# vrp1 – Verprolin in Schizosaccharomyces pombe

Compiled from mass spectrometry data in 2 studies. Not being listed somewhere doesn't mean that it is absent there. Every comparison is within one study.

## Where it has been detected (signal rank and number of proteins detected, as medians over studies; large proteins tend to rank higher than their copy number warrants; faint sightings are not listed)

cultured cells: #2500 of 3600 (1 study)

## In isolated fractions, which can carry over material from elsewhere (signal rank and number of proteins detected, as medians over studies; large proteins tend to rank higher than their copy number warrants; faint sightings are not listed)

cultured cells, culture medium: #160 of 2800 (1 study)

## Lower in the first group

culture medium of Schizosaccharomyces pombe cells grown in defined synthetic medium for 12 h | phosphate starvation for 12 h vs phosphate-replete medium | 1.7× (n=3)